**Protein composition of unstimulated whole saliva from children with small burns and healthy children [1-368 of 736]**

Passive drool saliva was collected from children attending a burns centre about a week after a small-area thermal burn, and from healthy children at a childcare centre. The saliva was cleared of cells and debris by centrifugation, and the proteins were precipitated, digested and quantified by data-independent (SWATH) mass spectrometry. This page combines the burn and healthy children into one picture of what children's saliva contains.

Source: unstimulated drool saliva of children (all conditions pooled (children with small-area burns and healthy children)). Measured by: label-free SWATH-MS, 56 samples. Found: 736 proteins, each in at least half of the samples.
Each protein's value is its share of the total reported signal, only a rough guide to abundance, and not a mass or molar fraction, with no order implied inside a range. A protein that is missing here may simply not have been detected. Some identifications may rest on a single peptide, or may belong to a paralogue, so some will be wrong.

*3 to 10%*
Id	Name
ALB	Albumin
AZGP1	Zinc-alpha-2-glycoprotein
LEG1	Protein LEG1 homolog
P04745	
PIGR	Polymeric immunoglobulin receptor
PIP	Prolactin-inducible protein
ZG16B	Pancreatic adenocarcinoma up-regulated factor

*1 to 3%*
Gene	Description
BPIFA2	BPI fold-containing family A member 2
CA6	Carbonic anhydrase 6
CST1	Cystatin-SN
CSTB	Cystatin-B
DMBT1	Scavenger receptor cysteine-rich domain-containing protein DMBT1
IGHA1	Immunoglobulin heavy constant alpha 1
LPO	Lactoperoxidase
MUC5B	Mucin-5B
MUC7	Mucin-7
P0DOX5	Immunoglobulin gamma-1 heavy chain
S100A8	Protein S100-A8
SPRR3	Small proline-rich protein 3

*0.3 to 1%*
Symbol	Protein name
A2ML1	Alpha-2-macroglobulin-like protein 1
ACTG1	Actin, cytoplasmic 2
B2M	Beta-2-microglobulin
BPIFB1	BPI fold-containing family B member 1
BPIFB2	BPI fold-containing family B member 2
CRISP3	Cysteine-rich secretory protein 3
CST2	Cystatin-SA
CST3	Cystatin-C
CST4	Cystatin-S
CST5	Cystatin-D
CSTA	Cystatin-A
ENO1	Alpha-enolase
GSTP1	Glutathione S-transferase P
IGKC	Immunoglobulin kappa constant
IL1RN	Interleukin-1 receptor antagonist protein
JCHAIN	Immunoglobulin J chain
LCN1	Lipocalin-1
LCN2	Neutrophil gelatinase-associated lipocalin
LTF	Lactotransferrin
LYZ	Lysozyme C
P0DOX2	Immunoglobulin alpha-2 heavy chain
PRTN3	Myeloblastin
S100A9	Protein S100-A9
SERPINB3	Serpin B3
TF	Serotransferrin
TGM3	Protein-glutamine gamma-glutamyltransferase E

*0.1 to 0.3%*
Gene	Name
A1BG	Alpha-1B-glycoprotein
A2M	Alpha-2-macroglobulin
ANXA1	Annexin A1
APOA1	Apolipoprotein A-I
C3	Complement C3
CRNN	Cornulin
CTSD	Cathepsin D
CTSG	Cathepsin G
DPP4	Dipeptidyl peptidase 4
DSP	Desmoplakin
ELANE	Neutrophil elastase
ERO1A	ERO1-like protein alpha
FABP5	Fatty acid-binding protein 5
FGB	Fibrinogen beta chain
FGG	Fibrinogen gamma chain
FOLR1	Folate receptor alpha
GAPDH	Glyceraldehyde-3-phosphate dehydrogenase
GPI	Glucose-6-phosphate isomerase
GSN	Gelsolin
HP	Haptoglobin
HPX	Hemopexin
IGHG2	Immunoglobulin heavy constant gamma 2
IGHM	Immunoglobulin heavy constant mu
IGHV4-34	Immunoglobulin heavy variable 4-34
KRT1	Keratin, type II cytoskeletal 1
KRT10	Keratin, type I cytoskeletal 10
KRT13	Keratin, type I cytoskeletal 13
KRT2	Keratin, type II cytoskeletal 2 epidermal
LCP1	Plastin-2
LGALS3	Galectin-3
LGALS3BP	Galectin-3-binding protein
LYPD3	Ly6/PLAUR domain-containing protein 3
ORM2	Alpha-1-acid glycoprotein 2
P0DOX7	Immunoglobulin kappa light chain
P0DOX8	Immunoglobulin lambda-1 light chain
P4HB	Protein disulfide-isomerase
PEBP1	Phosphatidylethanolamine-binding protein 1
PGD	6-phosphogluconate dehydrogenase, decarboxylating
PLG	Plasminogen
PPIA	Peptidyl-prolyl cis-trans isomerase A
PPIB	Peptidyl-prolyl cis-trans isomerase B
PRR27	Proline-rich protein 27
PSAP	Prosaposin
SERPINA1	Alpha-1-antitrypsin
SERPINB1	Leukocyte elastase inhibitor
SERPINB13	Serpin B13
SMR3B	Submaxillary gland androgen-regulated protein 3B
SPARCL1	SPARC-like protein 1
TIMP1	Metalloproteinase inhibitor 1
TKT	Transketolase
TPI1	Triosephosphate isomerase
TXN	Thioredoxin

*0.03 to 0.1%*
Symbol	Protein
ACTN1	Alpha-actinin-1
AFM	Afamin
AHNAK	Neuroblast differentiation-associated protein AHNAK
AHSG	Alpha-2-HS-glycoprotein
AKR1B10	Aldo-keto reductase family 1 member B10
ARHGDIA	Rho GDP-dissociation inhibitor 1
ARHGDIB	Rho GDP-dissociation inhibitor 2
ATRN	Attractin
AZU1	Azurocidin
BPI	Bactericidal permeability-increasing protein
BPIFA1	BPI fold-containing family A member 1
C4B	Complement C4-B
CALML3	Calmodulin-like protein 3
CALML5	Calmodulin-like protein 5
CALR	Calreticulin
CAP1	Adenylyl cyclase-associated protein 1
CAT	Catalase
CD55	Complement decay-accelerating factor
CDH1	Cadherin-1
CES2	Cocaine esterase
CFB	Complement factor B
CFH	Complement factor H
CLCA4	Calcium-activated chloride channel regulator 4
CLIC1	Chloride intracellular channel protein 1
CLU	Clusterin
CP	Ceruloplasmin
CTSB	Cathepsin B
DBI	Acyl-CoA-binding protein
DEFA3	Neutrophil defensin 3
DSC2	Desmocollin-2
DSG3	Desmoglein-3
ECM1	Extracellular matrix protein 1
EEF1A1P5	Putative elongation factor 1-alpha-like 3
EZR	Ezrin
FAM3D	Protein FAM3D
FCGBP	IgGFc-binding protein
FGA	Fibrinogen alpha chain
FN1	Fibronectin
GALE	UDP-glucose 4-epimerase
GC	Vitamin D-binding protein
GDI2	Rab GDP dissociation inhibitor beta
GRN	Progranulin
H2AJ	Histone H2A.J
H3C15	Histone H3.2
H4C1	Histone H4
HBA1	Hemoglobin subunit alpha
HSPA1B	Heat shock 70 kDa protein 1B
HSPA5	Endoplasmic reticulum chaperone BiP
HSPA8	Heat shock cognate 71 kDa protein
HSPB1	Heat shock protein beta-1
IGHG4	Immunoglobulin heavy constant gamma 4
IGHV2-26	Immunoglobulin heavy variable 2-26
IGHV3-49	Immunoglobulin heavy variable 3-49
IGHV3-7	Immunoglobulin heavy variable 3-7
IGHV4-28	Immunoglobulin heavy variable 4-28
IGHV5-10-1	Immunoglobulin heavy variable 5-10-1
IGHV5-51	Immunoglobulin heavy variable 5-51
IGKV1-27	Immunoglobulin kappa variable 1-27
IGKV2-24	Immunoglobulin kappa variable 2-24
IGKV3-20	Immunoglobulin kappa variable 3-20
IGKV4-1	Immunoglobulin kappa variable 4-1
IGLC3	Immunoglobulin lambda constant 3
IGLL1	Immunoglobulin lambda-like polypeptide 1
IGLV1-40	Immunoglobulin lambda variable 1-40
IGLV1-47	Immunoglobulin lambda variable 1-47
IGLV1-51	Immunoglobulin lambda variable 1-51
IQGAP1	Ras GTPase-activating-like protein IQGAP1
ITGAM	Integrin alpha-M
ITIH2	Inter-alpha-trypsin inhibitor heavy chain H2
ITIH4	Inter-alpha-trypsin inhibitor heavy chain H4
KLK1	Kallikrein-1
KLK10	Kallikrein-10
KLK11	Kallikrein-11
KLK13	Kallikrein-13
KNG1	Kininogen-1
KRT15	Keratin, type I cytoskeletal 15
KRT16	Keratin, type I cytoskeletal 16
KRT4	Keratin, type II cytoskeletal 4
KRT5	Keratin, type II cytoskeletal 5
KRT76	Keratin, type II cytoskeletal 2 oral
KRT78	Keratin, type II cytoskeletal 78
KRT9	Keratin, type I cytoskeletal 9
LDHB	L-lactate dehydrogenase B chain
LIPC	Hepatic triacylglycerol lipase
LRG1	Leucine-rich alpha-2-glycoprotein
MMP9	Matrix metalloproteinase-9
MPO	Myeloperoxidase
MSN	Moesin
MUC16	Mucin-16
MYH9	Myosin-9
NPC2	NPC intracellular cholesterol transporter 2
NUCB2	Nucleobindin-2
OLFM4	Olfactomedin-4
ORM1	Alpha-1-acid glycoprotein 1
PAM	Peptidyl-glycine alpha-amidating monooxygenase
PGK1	Phosphoglycerate kinase 1
PLS3	Plastin-3
PLTP	Phospholipid transfer protein
PNP	Purine nucleoside phosphorylase
PRDX1	Peroxiredoxin-1
PRDX2	Peroxiredoxin-2
PRDX6	Peroxiredoxin-6
PRR4	Proline-rich protein 4
PRSS8	Prostasin
PYGL	Glycogen phosphorylase, liver form
QSOX1	Sulfhydryl oxidase 1
RAB1B	Ras-related protein Rab-1B
RAC2	Ras-related C3 botulinum toxin substrate 2
RHOA	Transforming protein RhoA
RNASET2	Ribonuclease T2
RPS27A	Ubiquitin-ribosomal protein eS31 fusion protein
S100A2	Protein S100-A2
S100A6	Protein S100-A6
S100A7	Protein S100-A7
SERPINA3	Alpha-1-antichymotrypsin
SERPINB2	Plasminogen activator inhibitor 2
SERPINC1	Antithrombin-III
SERPING1	Plasma protease C1 inhibitor
SFN	14-3-3 protein sigma
SLPI	Antileukoproteinase
SPINK5	Serine protease inhibitor Kazal-type 5
SPRR1A	Cornifin-A
SPRR2A	Small proline-rich protein 2A
SPRR2D	Small proline-rich protein 2D
TALDO1	Transaldolase
TCN1	Transcobalamin-1
TMPRSS11A	Transmembrane protease serine 11A
TMPRSS11D	Transmembrane protease serine 11D
UBA52	Ubiquitin-ribosomal protein eL40 fusion protein
VCL	Vinculin
VTN	Vitronectin
WFDC2	WAP four-disulfide core domain protein 2
YWHAZ	14-3-3 protein zeta/delta

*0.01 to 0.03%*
Gene name	Protein name
ACTN4	Alpha-actinin-4
ACTR2	Actin-related protein 2
AGA	N(4)-(beta-N-acetylglucosaminyl)-L-asparaginase
ALDH3A1	Aldehyde dehydrogenase, dimeric NADP-preferring
AMBP	Protein AMBP
ANPEP	Aminopeptidase N
ANXA3	Annexin A3
APCS	Serum amyloid P-component
APOB	Apolipoprotein B-100
APOH	Beta-2-glycoprotein 1
APP	Amyloid-beta precursor protein
ARG1	Arginase-1
ARPC4	Actin-related protein 2/3 complex subunit 4
C4BPA	C4b-binding protein alpha chain
C9	Complement component C9
CALM3	Calmodulin-3
CANT1	Soluble calcium-activated nucleotidase 1
CAPN1	Calpain-1 catalytic subunit
CASP14	Caspase-14
CD14	Monocyte differentiation antigen CD14
CD44	CD44 antigen
CD59	CD59 glycoprotein
CD63	CD63 antigen
CEACAM5	Cell adhesion molecule CEACAM5
CES1	Liver carboxylesterase 1
CHI3L1	Chitinase-3-like protein 1
CHIT1	Chitotriosidase-1
COL14A1	Collagen alpha-1(XIV) chain
COL6A1	Collagen alpha-1(VI) chain
CTBS	Di-N-acetylchitobiase
CTSC	Dipeptidyl peptidase 1
CTSL	Procathepsin L
CTSZ	Cathepsin Z
CUTA	Protein CutA
DDT	D-dopachrome decarboxylase
DNASE2	Deoxyribonuclease-2-alpha
DNER	Delta and Notch-like epidermal growth factor-related receptor
DSG1	Desmoglein-1
EGF	Pro-epidermal growth factor
EHD1	EH domain-containing protein 1
F2	Prothrombin
FAH	Fumarylacetoacetase
FAM3B	Protein FAM3B
FLNA	Filamin-A
FUCA1	Tissue alpha-L-fucosidase
GANAB	Neutral alpha-glucosidase AB
GLG1	Golgi apparatus protein 1
GLO1	Lactoylglutathione lyase
GM2A	Ganglioside GM2 activator
GNAI2	Guanine nucleotide-binding protein G(i) subunit alpha-2
GOLM1	Golgi membrane protein 1
GSS	Glutathione synthetase
H2BC13	Histone H2B type 1-L
HBB	Hemoglobin subunit beta
HEXB	Beta-hexosaminidase subunit beta
HRG	Histidine-rich glycoprotein
HSP90AB1	Heat shock protein HSP 90-beta
HSPG2	Basement membrane-specific heparan sulfate proteoglycan core protein
IGHG3	Immunoglobulin heavy constant gamma 3
IGHV1-18	Immunoglobulin heavy variable 1-18
IGHV1-45	Immunoglobulin heavy variable 1-45
IGHV3-15	Immunoglobulin heavy variable 3-15
IGHV3-23	Immunoglobulin heavy variable 3-23
IGHV3-72	Immunoglobulin heavy variable 3-72
IGHV6-1	Immunoglobulin heavy variable 6-1
IGKV2-29	Immunoglobulin kappa variable 2-29
IGKV2D-40	Immunoglobulin kappa variable 2D-40
IGKV3D-15	Immunoglobulin kappa variable 3D-15
IGKV3D-20	Immunoglobulin kappa variable 3D-20
IGLV2-11	Immunoglobulin lambda variable 2-11
IGLV3-21	Immunoglobulin lambda variable 3-21
IGLV6-57	Immunoglobulin lambda variable 6-57
IL36RN	Interleukin-36 receptor antagonist protein
ITGB2	Integrin beta-2
IVL	Involucrin
KLK6	Kallikrein-6
KRT14	Keratin, type I cytoskeletal 14
KRT17	Keratin, type I cytoskeletal 17
KRT3	Keratin, type II cytoskeletal 3
KRT6B	Keratin, type II cytoskeletal 6B
KRT85	Keratin, type II cuticular Hb5
KRTAP2-4	Keratin-associated protein 2-4
LACRT	Extracellular glycoprotein lacritin
LAMP2	Lysosome-associated membrane glycoprotein 2
LDHA	L-lactate dehydrogenase A chain
LTA4H	Leukotriene A-4 hydrolase
MANBA	Beta-mannosidase
MDH2	Malate dehydrogenase, mitochondrial
MIF	Macrophage migration inhibitory factor
MSLN	Mesothelin
MUC5AC	Mucin-5AC
MYL6	Myosin light polypeptide 6
NME2	Nucleoside diphosphate kinase B
NPEPPS	Puromycin-sensitive aminopeptidase
NUDT5	ADP-sugar pyrophosphatase
OBSCN	Obscurin
P0DOX3	Immunoglobulin delta heavy chain
PDCD6IP	Programmed cell death 6-interacting protein
PDXK	Pyridoxal kinase
PEPD	Xaa-Pro dipeptidase
PGAM1	Phosphoglycerate mutase 1
PGLS	6-phosphogluconolactonase
PGLYRP1	Peptidoglycan recognition protein 1
PPP1R12A	Protein phosphatase 1 regulatory subunit 12A
PRB4	Basic salivary proline-rich protein 4
PRDX4	Peroxiredoxin-4
PSME1	Proteasome activator complex subunit 1
RBP4	Retinol-binding protein 4
S100A11	Protein S100-A11
S100A12	Protein S100-A12
S100P	Protein S100-P
SCGB1A1	Uteroglobin
SERPINB10	Serpin B10
SERPINB12	Serpin B12
SERPINB6	Serpin B6
SERPINF2	Alpha-2-antiplasmin
SERPINI1	Neuroserpin
SFRP1	Secreted frizzled-related protein 1
SH3BGRL	Adapter SH3BGRL
SOD1	Superoxide dismutase [Cu-Zn]
SPINT1	Kunitz-type protease inhibitor 1
SPRR1B	Cornifin-B
SPTAN1	Spectrin alpha chain, non-erythrocytic 1
SULT2B1	Sulfotransferase 2B1
TAGLN2	Transgelin-2
TFF3	Trefoil factor 3
TGM1	Protein-glutamine gamma-glutamyltransferase K
THBS1	Thrombospondin-1
TPM3	Tropomyosin alpha-3 chain
TTN	Titin
TTR	Transthyretin
VIM	Vimentin
YWHAB	14-3-3 protein beta/alpha
YWHAE	14-3-3 protein epsilon

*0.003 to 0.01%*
Symbol	Description
CAMP	Cathelicidin antimicrobial peptide
CANX	Calnexin
CEACAM6	Cell adhesion molecule CEACAM6
STOM	Stomatin

Salivary alpha-amylase (P04745) leads the list, followed by the secretory IgA system (polymeric immunoglobulin receptor, IgA1 heavy chain, J chain) and classic gland secretions such as prolactin-inducible protein, zinc-alpha-2-glycoprotein, the salivary cystatins, mucins 5B and 7, lactoperoxidase and carbonic anhydrase 6. Shed oral epithelium contributes proteins like small proline-rich protein 3 and cystatin-B, and neutrophil proteins such as S100-A8/A9 and myeloblastin reflect leukocytes in the mouth. Albumin and transferrin ranking high point to plasma proteins leaking into saliva, and samples from burn and healthy children are mixed here. Values are each protein's share of the total measured signal, which includes spiked retention-time peptides, not absolute amounts.